## PA14_16680 – Pilin assembly protein in Pseudomonas aeruginosa

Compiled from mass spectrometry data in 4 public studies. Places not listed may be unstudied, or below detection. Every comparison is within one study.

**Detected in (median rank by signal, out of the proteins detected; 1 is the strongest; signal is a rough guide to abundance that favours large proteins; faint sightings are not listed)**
• cultured cells	rank 1600 of 2700 (3 studies, 1600 to 1900)

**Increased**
• 24 h carbon starvation (after nitrogen starvation) vs 48 h nitrogen starvation [Pseudomonas aeruginosa UCBPP-PA14 cells in MOPS minimal medium]: 2.3-fold (n=4)
• 6 h vs 1 h of growth [Pseudomonas aeruginosa PA14 liquid cultures]: 2.4-fold (n=4)
• 10 h vs 1 h of growth [Pseudomonas aeruginosa PA14 liquid cultures]: 2.7-fold (n=4)

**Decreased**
• nutrient-replete growth vs 48 h nitrogen starvation [Pseudomonas aeruginosa UCBPP-PA14 cells in MOPS minimal medium]: 200-fold (n=4)